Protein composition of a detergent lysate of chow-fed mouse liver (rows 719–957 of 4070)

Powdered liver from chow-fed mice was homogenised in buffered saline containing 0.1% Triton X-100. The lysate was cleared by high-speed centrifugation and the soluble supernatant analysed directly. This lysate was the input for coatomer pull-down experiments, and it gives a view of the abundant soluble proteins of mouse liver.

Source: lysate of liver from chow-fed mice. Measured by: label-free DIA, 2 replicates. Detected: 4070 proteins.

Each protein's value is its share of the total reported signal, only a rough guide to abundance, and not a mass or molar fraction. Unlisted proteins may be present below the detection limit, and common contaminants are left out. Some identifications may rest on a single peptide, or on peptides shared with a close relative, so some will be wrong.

Ctsf (Cathepsin F) [Q9R013]: 0.014%; Kmo (Kynurenine 3-monooxygenase) [Q91WN4]: 0.014%; Cyp2a4 (Cytochrome P450 2A4) [P15392]: 0.014%; Psmc4 (26S proteasome regulatory subunit 6B) [P54775]: 0.014%; Cbr4 (3-oxoacyl-[acyl-carrier-protein] reductase) [Q91VT4]: 0.014%; Psmc5 (26S proteasome regulatory subunit 8) [P62196]: 0.014%; Copa (Coatomer subunit alpha) [Q8CIE6]: 0.014%; Fam136a (Protein FAM136A) [Q9CR98]: 0.014%; Scly (Selenocysteine lyase) [Q9JLI6]: 0.014%; Tpmt (Thiopurine S-methyltransferase) [O55060]: 0.014%; Abcb9 (ABC-type oligopeptide transporter ABCB9) [Q9JJ59]: 0.014%; Ube2d3 (Ubiquitin-conjugating enzyme E2 D3) [P61079]: 0.014%; Gls (Glutaminase kidney isoform, mitochondrial) [D3Z7P3]: 0.014%; Tpm3 (Tropomyosin alpha-3 chain) [P21107]: 0.014%; Hsd17b12 (Very-long-chain 3-oxoacyl-CoA reductase) [O70503]: 0.013%; Naca: 0.013%; Gaa (Lysosomal alpha-glucosidase) [P70699]: 0.013%; Fggy (FGGY carbohydrate kinase domain-containing protein) [A2AJL3]: 0.013%; Cct4 (T-complex protein 1 subunit delta) [P80315]: 0.013%; Trim14 (Tripartite motif-containing protein 14) [Q8BVW3]: 0.013%; Hebp1 (Heme-binding protein 1) [Q9R257]: 0.013%; Dnaja2 (DnaJ homolog subfamily A member 2) [Q9QYJ0]: 0.013%; Apoc3 (Apolipoprotein C-III) [P33622]: 0.013%; Ndufs1 (NADH-ubiquinone oxidoreductase 75 kDa subunit, mitochondrial) [Q91VD9]: 0.013%.
Cct7 (T-complex protein 1 subunit eta) [P80313]: 0.013%; Tbca (Tubulin-specific chaperone A) [P48428]: 0.013%; Arpc2 (Actin-related protein 2/3 complex subunit 2) [Q9CVB6]: 0.013%; Arcn1 (Coatomer subunit delta) [Q5XJY5]: 0.013%; Anp32b (Acidic leucine-rich nuclear phosphoprotein 32 family member B) [Q9EST5]: 0.013%; Auh (Methylglutaconyl-CoA hydratase, mitochondrial) [Q9JLZ3]: 0.013%; Nsfl1c (NSFL1 cofactor p47) [Q9CZ44]: 0.013%; Bcap31 (B-cell receptor-associated protein 31) [Q61335]: 0.013%; Kng1 (Kininogen-1) [O08677]: 0.013%; Psmd14 (26S proteasome non-ATPase regulatory subunit 14) [O35593]: 0.013%; Cisd1 (CDGSH iron-sulfur domain-containing protein 1) [Q91WS0]: 0.013%; Psmd2 (26S proteasome non-ATPase regulatory subunit 2) [Q8VDM4]: 0.013%; Fat1: 0.013%; Rab18 (Ras-related protein Rab-18) [P35293]: 0.013%; Ran (GTP-binding nuclear protein Ran) [P62827]: 0.013%; Tfam (Transcription factor A, mitochondrial) [P40630]: 0.013%; Acta1 (Actin, alpha skeletal muscle) [P68134]: 0.013%; Vdac3 (Non-selective voltage-gated ion channel VDAC3) [Q60931]: 0.013%; Tmsb4x (Thymosin beta-4) [P20065]: 0.013%; Flnb (Filamin-B) [Q80X90]: 0.013%; Ncl (Nucleolin) [P09405]: 0.013%; Hdhd2 (Haloacid dehalogenase-like hydrolase domain-containing protein 2) [Q3UGR5]: 0.012%; Npm1 (Nucleophosmin) [Q61937]: 0.012%; Gdi1 (Rab GDP dissociation inhibitor alpha) [P50396]: 0.012%.
Pm20d1 (N-fatty-acyl-amino acid synthase/hydrolase PM20D1) [Q8C165]: 0.012%; Dmac2 (Distal membrane-arm assembly complex protein 2) [Q9D7K5]: 0.012%; Ppa2 (Inorganic pyrophosphatase 2, mitochondrial) [Q91VM9]: 0.012%; Prodh2 (Hydroxyproline dehydrogenase) [Q8VCZ9]: 0.012%; Pdia5 (Protein disulfide-isomerase A5) [Q921X9]: 0.012%; Adh4 (All-trans-retinol dehydrogenase [NAD(+)] ADH4) [Q9QYY9]: 0.012%; Phyhip (Phytanoyl-CoA hydroxylase-interacting protein) [Q8K0S0]: 0.012%; Eif5 (Eukaryotic translation initiation factor 5) [P59325]: 0.012%; Slc25a1 (Tricarboxylate transport protein, mitochondrial) [Q8JZU2]: 0.012%; Vwa5a (von Willebrand factor A domain-containing protein 5A) [Q99KC8]: 0.012%; Psmd9 (26S proteasome non-ATPase regulatory subunit 9) [Q9CR00]: 0.012%; Thnsl2 (Threonine synthase-like 2) [Q80W22]: 0.012%; Lgals9 (Galectin-9) [O08573]: 0.012%; Rac1 (Ras-related C3 botulinum toxin substrate 1) [P63001]: 0.012%; Hpgd (15-hydroxyprostaglandin dehydrogenase [NAD(+)]) [Q8VCC1]: 0.012%; Dglucy (D-glutamate cyclase, mitochondrial) [Q8BH86]: 0.012%; Rad23b (UV excision repair protein RAD23 homolog B) [P54728]: 0.012%; Scrn2 (Secernin-2) [Q8VCA8]: 0.012%; Sqor (Sulfide:quinone oxidoreductase, mitochondrial) [Q9R112]: 0.012%; Apeh (Acylamino-acid-releasing enzyme) [Q8R146]: 0.012%; Pafah1b2 (Platelet-activating factor acetylhydrolase IB subunit alpha2) [Q61206]: 0.012%; Adhfe1 (Hydroxyacid-oxoacid transhydrogenase, mitochondrial) [Q8R0N6]: 0.012%; Skp1 (S-phase kinase-associated protein 1) [Q9WTX5]: 0.012%; Ppid (Peptidyl-prolyl cis-trans isomerase D) [Q9CR16]: 0.012%.
Rhoa (Transforming protein RhoA) [Q9QUI0]: 0.012%; Fabp4 (Fatty acid-binding protein, adipocyte) [P04117]: 0.012%; Them4 (Acyl-coenzyme A thioesterase THEM4) [Q3UUI3]: 0.012%; Ppp1r7 (Protein phosphatase 1 regulatory subunit 7) [Q3UM45]: 0.012%; Psmd11 (26S proteasome non-ATPase regulatory subunit 11) [Q8BG32]: 0.012%; Dnaja1 (DnaJ homolog subfamily A member 1) [P63037]: 0.012%; Psmd7 (26S proteasome non-ATPase regulatory subunit 7) [P26516]: 0.012%; Pgp (Glycerol-3-phosphate phosphatase) [Q8CHP8]: 0.012%; Ssr1 (Translocon-associated protein subunit alpha) [Q9CY50]: 0.012%; Pa2g4 (Proliferation-associated protein 2G4) [P50580]: 0.012%; Psmc2 (26S proteasome regulatory subunit 7) [P46471]: 0.012%; Rpl35a (Large ribosomal subunit protein eL33) [O55142]: 0.012%; Dnajc3 (DnaJ homolog subfamily C member 3) [Q91YW3]: 0.012%; Rab1b (Ras-related protein Rab-1B) [Q9D1G1]: 0.012%; Snx2 (Sorting nexin-2) [Q9CWK8]: 0.012%; Rpl17 (Large ribosomal subunit protein uL22) [Q9CPR4]: 0.011%; Slc25a27 (Mitochondrial uncoupling protein 4) [Q9D6D0]: 0.011%; Gda (Guanine deaminase) [Q9R111]: 0.011%; Acaca (Acetyl-CoA carboxylase 1) [Q5SWU9]: 0.011%; L2hgdh (L-2-hydroxyglutarate dehydrogenase, mitochondrial) [Q91YP0]: 0.011%; Npc2 (NPC intracellular cholesterol transporter 2) [Q9Z0J0]: 0.011%; Oxnad1 (Oxidoreductase NAD-binding domain-containing protein 1) [Q8VE38]: 0.011%; Pycr3 (Pyrroline-5-carboxylate reductase 3) [Q9DCC4]: 0.011%; Vdac1 (Non-selective voltage-gated ion channel VDAC1) [Q60932]: 0.011%.
Rps29 (Small ribosomal subunit protein uS14) [P62274]: 0.011%; Galt (Galactose-1-phosphate uridylyltransferase) [Q03249]: 0.011%; Cpq (Carboxypeptidase Q) [Q9WVJ3]: 0.011%; Arf6 (ADP-ribosylation factor 6) [P62331]: 0.011%; Ces1c (Carboxylesterase 1C) [P23953]: 0.011%; Sh3bgrl (Adapter Sh3bgrl) [Q9JJU8]: 0.011%; Hykk (Hydroxylysine kinase) [Q5U5V2]: 0.011%; Pctp (Phosphatidylcholine transfer protein) [P53808]: 0.011%; Hdhd3 (Haloacid dehalogenase-like hydrolase domain-containing protein 3) [Q9CYW4]: 0.011%; Hnrnpf (Heterogeneous nuclear ribonucleoprotein F) [Q9Z2X1]: 0.011%; Aox1 (Aldehyde oxidase 1) [O54754]: 0.011%; Txndc12 (Thioredoxin domain-containing protein 12) [Q9CQU0]: 0.011%; Copb1 (Coatomer subunit beta) [Q9JIF7]: 0.011%; Ces1e (Carboxylesterase 1E) [Q64176]: 0.011%; Anxa4 (Annexin A4) [P97429]: 0.011%; Nudt19 (Acyl-coenzyme A diphosphatase NUDT19) [P11930]: 0.011%; Vps26a (Vacuolar protein sorting-associated protein 26A) [P40336]: 0.011%; Tbcel (Tubulin-specific chaperone cofactor E-like protein) [Q8C5W3]: 0.011%; Gck (Hexokinase-4) [P52792]: 0.011%; Fkbp4 (Peptidyl-prolyl cis-trans isomerase FKBP4) [P30416]: 0.011%; Crip2 (Cysteine-rich protein 2) [Q9DCT8]: 0.011%; Rbbp9 (Serine hydrolase RBBP9) [O88851]: 0.011%; Cyp2a12 (Cytochrome P450 2A12) [P56593]: 0.011%; Actn4 (Alpha-actinin-4) [P57780]: 0.011%.
Hsd17b6 (17-beta-hydroxysteroid dehydrogenase type 6) [Q9R092]: 0.011%; Rpl18a (Large ribosomal subunit protein eL20) [P62717]: 0.011%; Gfer (FAD-linked sulfhydryl oxidase ALR) [P56213]: 0.011%; Rbp4 (Retinol-binding protein 4) [Q00724]: 0.011%; Ndufa12 (NADH dehydrogenase [ubiquinone] 1 alpha subcomplex subunit 12) [Q7TMF3]: 0.011%; Cnbp (CCHC-type zinc finger nucleic acid binding protein) [P53996]: 0.011%; Vcl (Vinculin) [Q64727]: 0.011%; Has1 (Hyaluronan synthase 1) [Q61647]: 0.011%; Serpina1d (Alpha-1-antitrypsin 1-4) [Q00897]: 0.011%; Hdgf (Hepatoma-derived growth factor) [P51859]: 0.01%; Idh3g (Isocitrate dehydrogenase [NAD] subunit gamma 1, mitochondrial) [P70404]: 0.01%; Uqcrh (Cytochrome b-c1 complex subunit 6, mitochondrial) [P99028]: 0.01%; Kif13b: 0.01%; Abhd11 (sn-1-specific diacylglycerol lipase ABHD11) [Q8K4F5]: 0.01%; Iars2 (Isoleucine--tRNA ligase, mitochondrial) [Q8BIJ6]: 0.01%; Slc25a10 (Mitochondrial dicarboxylate carrier) [Q9QZD8]: 0.01%; Gpd2 (Glycerol-3-phosphate dehydrogenase, mitochondrial) [Q64521]: 0.01%; Acy1 (Aminoacylase-1) [Q99JW2]: 0.01%; Manf (Mesencephalic astrocyte-derived neurotrophic factor) [Q9CXI5]: 0.01%; Ugt3a2 (UDP-glucuronosyltransferase 3A2) [Q8JZZ0]: 0.01%; Glrx (Glutaredoxin-1) [Q9QUH0]: 0.01%; Sdhc (Succinate dehydrogenase cytochrome b560 subunit, mitochondrial) [Q9CZB0]: 0.01%; Sf1 (Splicing factor 1) [Q64213]: 0.01%; Erp29 (Endoplasmic reticulum resident protein 29) [P57759]: 0.01%.
Cap1 (Adenylyl cyclase-associated protein 1) [P40124]: 0.01%; Phb1 (Prohibitin 1) [P67778]: 0.01%; Mecr (Enoyl-[acyl-carrier-protein] reductase, mitochondrial) [Q9DCS3]: 0.01%; Pcbd2 (Pterin-4-alpha-carbinolamine dehydratase 2) [Q9CZL5]: 0.01%; Gimap4 (GTPase IMAP family member 4) [Q99JY3]: 0.0099%; Nutf2 (Nuclear transport factor 2) [P61971]: 0.0099%; Mydgf (Myeloid-derived growth factor) [Q9CPT4]: 0.0099%; Pkm (Pyruvate kinase PKM) [P52480]: 0.0099%; Mup3 (Major urinary protein 3) [P04939]: 0.0099%; Ugt1a9 (UDP-glucuronosyltransferase 1A9) [Q62452]: 0.0099%; Psmb5 (Proteasome subunit beta type-5) [O55234]: 0.0099%; Oxsm (3-oxoacyl-[acyl-carrier-protein] synthase, mitochondrial) [Q9D404]: 0.0098%; Ap2m1 (AP-2 complex subunit mu) [P84091]: 0.0098%; Uqcrb (Cytochrome b-c1 complex subunit 7) [Q9D855]: 0.0098%; Serpina1b (Alpha-1-antitrypsin 1-2) [P22599]: 0.0098%; Naga (Alpha-N-acetylgalactosaminidase) [Q9QWR8]: 0.0098%; Capza1 (F-actin-capping protein subunit alpha-1) [P47753]: 0.0098%; Vps35 (Vacuolar protein sorting-associated protein 35) [Q9EQH3]: 0.0098%; Serbp1 (SERPINE1 mRNA-binding protein 1) [Q9CY58]: 0.0098%; Rpl35 (Large ribosomal subunit protein uL29) [Q6ZWV7]: 0.0098%; Idh3b: 0.0098%; Eif2s1 (Eukaryotic translation initiation factor 2 subunit 1) [Q6ZWX6]: 0.0097%; Gnpnat1 (Glucosamine 6-phosphate N-acetyltransferase) [Q9JK38]: 0.0097%; Ssbp1 (Single-stranded DNA-binding protein, mitochondrial) [Q9CYR0]: 0.0097%.
Pabpc1 (Polyadenylate-binding protein 1) [P29341]: 0.0097%; Nat2 (Arylamine N-acetyltransferase 2) [P50295]: 0.0097%; Mri1 (Methylthioribose-1-phosphate isomerase) [Q9CQT1]: 0.0096%; Rtcb (RNA-splicing ligase RtcB homolog) [Q99LF4]: 0.0096%; Ppif (Peptidyl-prolyl cis-trans isomerase F, mitochondrial) [Q99KR7]: 0.0096%; Psmd4 (26S proteasome non-ATPase regulatory subunit 4) [O35226]: 0.0096%; Hnrnpd (Heterogeneous nuclear ribonucleoprotein D0) [Q60668]: 0.0096%; Atp5pf (ATP synthase peripheral stalk subunit F6, mitochondrial) [P97450]: 0.0095%; Gpd1l (Glycerol-3-phosphate dehydrogenase 1-like protein) [Q3ULJ0]: 0.0095%; Pon3 (Serum paraoxonase/lactonase 3) [Q62087]: 0.0094%; Scrn3 (Secernin-3) [Q3TMH2]: 0.0094%; Ssr4 (Translocon-associated protein subunit delta) [Q62186]: 0.0094%; Aldh16a1 (Aldehyde dehydrogenase family 16 member A1) [Q571I9]: 0.0094%; Plg (Plasminogen) [P20918]: 0.0094%; Gne (Bifunctional UDP-N-acetylglucosamine 2-epimerase/N-acetylmannosamine kinase) [Q91WG8]: 0.0093%; Cyp3a13 (Cytochrome P450 3A13) [Q64464]: 0.0093%; Eif4b (Eukaryotic translation initiation factor 4B) [Q8BGD9]: 0.0093%; Pdlim1 (PDZ and LIM domain protein 1) [O70400]: 0.0093%; Hnrnpa2b1 (Heterogeneous nuclear ribonucleoproteins A2/B1) [O88569]: 0.0093%; Gars1 (Glycine--tRNA ligase) [Q9CZD3]: 0.0093%; Larp4b (La-related protein 4B) [Q6A0A2]: 0.0093%; Sec24a (Protein transport protein Sec24A) [Q3U2P1]: 0.0092%; Timm8b (Mitochondrial import inner membrane translocase subunit Tim8 B) [P62077]: 0.0092%; Ube2z (Ubiquitin-conjugating enzyme E2 Z) [Q3UE37]: 0.0092%.
Sri (Sorcin) [Q6P069]: 0.0092%; Tdo2 (Tryptophan 2,3-dioxygenase) [P48776]: 0.0091%; Ndufab1 (Acyl carrier protein, mitochondrial) [Q9CR21]: 0.0091%; Mavs (Mitochondrial antiviral-signaling protein) [Q8VCF0]: 0.0091%; Naxd (ATP-dependent (S)-NAD(P)H-hydrate dehydratase) [Q9CZ42]: 0.009%; Ogdhl: 0.009%; Ndufv1 (NADH dehydrogenase [ubiquinone] flavoprotein 1, mitochondrial) [Q91YT0]: 0.009%; Gusb (Beta-glucuronidase) [P12265]: 0.009%; Apob (Apolipoprotein B-100) [E9Q414]: 0.009%; Tpp2 (Tripeptidyl-peptidase 2) [Q64514]: 0.009%; Ap1b1 (AP-1 complex subunit beta-1) [O35643]: 0.009%; Mpc2 (Mitochondrial pyruvate carrier 2) [Q9D023]: 0.0089%; Rnpep (Aminopeptidase B) [Q8VCT3]: 0.0089%; Hmgcs1 (Hydroxymethylglutaryl-CoA synthase, cytoplasmic) [Q8JZK9]: 0.0089%; Aimp2 (Aminoacyl tRNA synthase complex-interacting multifunctional protein 2) [Q8R010]: 0.0088%; Ndufa10 (NADH dehydrogenase [ubiquinone] 1 alpha subcomplex subunit 10, mitochondrial) [Q99LC3]: 0.0088%; Hrg (Histidine-rich glycoprotein) [Q9ESB3]: 0.0088%; Asah1 (Acid ceramidase) [Q9WV54]: 0.0088%; Slc25a20 (Mitochondrial carnitine/acylcarnitine carrier protein) [Q9Z2Z6]: 0.0088%; Serpinc1 (Antithrombin-III) [P32261]: 0.0088%; Ufc1 (Ubiquitin-fold modifier-conjugating enzyme 1) [Q9CR09]: 0.0087%; Eps8l2 (Epidermal growth factor receptor kinase substrate 8-like protein 2) [Q99K30]: 0.0087%; Abce1 (ATP-binding cassette sub-family E member 1) [P61222]: 0.0086%; Dpp3 (Dipeptidyl peptidase 3) [Q99KK7]: 0.0086%.
Stard5 (StAR-related lipid transfer protein 5) [Q9EPQ7]: 0.0086%; Ca1 (Carbonic anhydrase 1) [P13634]: 0.0085%; Cpt1a (Carnitine O-palmitoyltransferase 1, liver isoform) [P97742]: 0.0085%; Btf3l4 (Transcription factor BTF3 homolog 4) [Q9CQH7]: 0.0085%; Gmps (GMP synthase [glutamine-hydrolyzing]) [Q3THK7]: 0.0085%; Impa1 (Inositol monophosphatase 1) [O55023]: 0.0085%; Tmed10 (Transmembrane emp24 domain-containing protein 10) [Q9D1D4]: 0.0084%; Nedd4 (E3 ubiquitin-protein ligase NEDD4) [P46935]: 0.0084%; Psmd3 (26S proteasome non-ATPase regulatory subunit 3) [P14685]: 0.0084%; Tfg: 0.0084%; Dync1h1 (Cytoplasmic dynein 1 heavy chain 1) [Q9JHU4]: 0.0084%; Ddx46 (Probable ATP-dependent RNA helicase DDX46) [Q569Z5]: 0.0084%; Ahnak: 0.0084%; Ndufs2 (NADH dehydrogenase [ubiquinone] iron-sulfur protein 2, mitochondrial) [Q91WD5]: 0.0084%; Psmd12 (26S proteasome non-ATPase regulatory subunit 12) [Q9D8W5]: 0.0083%; A1cf (APOBEC1 complementation factor) [Q5YD48]: 0.0083%; Ca8 (Carbonic anhydrase-related protein) [P28651]: 0.0083%; Apex1 (DNA repair nuclease/redox regulator APEX1) [P28352]: 0.0083%; Memo1 (Protein MEMO1) [Q91VH6]: 0.0083%; Prpsap1 (Phosphoribosyl pyrophosphate synthase-associated protein 1) [Q9D0M1]: 0.0083%; Ube2k (Ubiquitin-conjugating enzyme E2 K) [P61087]: 0.0083%; Mettl7a1: 0.0083%; Nfu1 (NFU1 iron-sulfur cluster scaffold homolog, mitochondrial) [Q9QZ23]: 0.0082%.